**atpFH ATP synthase subunit b-delta in Mycobacterium tuberculosis [P9WPV3]**

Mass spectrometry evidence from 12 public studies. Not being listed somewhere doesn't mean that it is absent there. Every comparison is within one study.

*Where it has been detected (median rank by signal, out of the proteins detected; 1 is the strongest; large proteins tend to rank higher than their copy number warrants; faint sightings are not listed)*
- cultured cells	rank 170 of 2000 (11 studies, middle half 110 to 310)

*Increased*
- zinc-limited vs zinc-replete medium, in Mycobacterium tuberculosis H37Rv cultures in Sauton's medium: 2.5× (n=3)

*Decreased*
- acid stress pH 4.5 vs pH 6.5, in culture filtrate of Mycobacterium tuberculosis clinical isolate S169 cultures: 2.7× (n=3)